# RPL35, Large ribosomal subunit protein uL29, Candida albicans

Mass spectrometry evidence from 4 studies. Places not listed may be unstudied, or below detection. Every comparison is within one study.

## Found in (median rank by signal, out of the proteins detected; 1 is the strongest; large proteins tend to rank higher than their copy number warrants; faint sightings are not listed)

cultured cells  #100 of 3600 (3 studies, 69 to 120)
bone marrow-derived macrophages (Mus musculus with Candida albicans)  #480 of 9300 (1 study)

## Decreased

Lee medium vs YNB minimal medium, in Candida albicans SC5314 cells: 1.8x (n=4)